Rho GTPase activating protein 35 (ARHGAP35), Chlorocebus sabaeus

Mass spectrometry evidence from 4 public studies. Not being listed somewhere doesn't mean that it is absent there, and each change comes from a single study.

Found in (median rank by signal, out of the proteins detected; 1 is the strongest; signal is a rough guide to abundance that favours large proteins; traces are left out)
* Vero E6 cells  rank 2600 of 5100 (2 studies, 1800 to 3400)
* Vero E6 cells (Chlorocebus sabaeus with Severe acute respiratory syndrome coronavirus 2)  rank 2600 of 4400 (3 studies, 2600 to 3400)
* COS-7 cells  rank 4400 of 7900 (1 study)